**Cer 18:1;O3/26:0;O**

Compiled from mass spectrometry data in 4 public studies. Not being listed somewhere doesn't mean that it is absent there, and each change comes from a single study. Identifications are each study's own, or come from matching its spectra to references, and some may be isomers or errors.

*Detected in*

whole body (Haemonchus contortus)  1 study
bone (Homo sapiens)  1 study
intestinal lumen (Homo sapiens)  1 study
stool (Homo sapiens)  1 study
bone marrow-derived macrophages (Mus musculus)  1 study

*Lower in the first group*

bone marrow-derived macrophages from mice; LPS plus IFNγ vs untreated: 10-fold (n=4)